## Clec4a3 C-type lectin domain family 4, member a3 in Mus musculus [Q8JZX6]

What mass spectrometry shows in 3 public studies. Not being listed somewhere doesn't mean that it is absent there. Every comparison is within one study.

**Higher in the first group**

* LPS (10 ng/ml, 24 h) vs untreated [bone marrow-derived macrophages differentiated in vitro with M-CSF from C57BL/6J mice]: 2.2x (n=4)
* interleukin-4 (24 h) vs untreated, in wild type cells [immortalized adult-derived mouse microglial (IMG) cells]: 2.7x (n=3)
* bleomycin-induced fibrosis at day 28 vs healthy day 0 [lung tissue of mice]: 2.2x (n=4)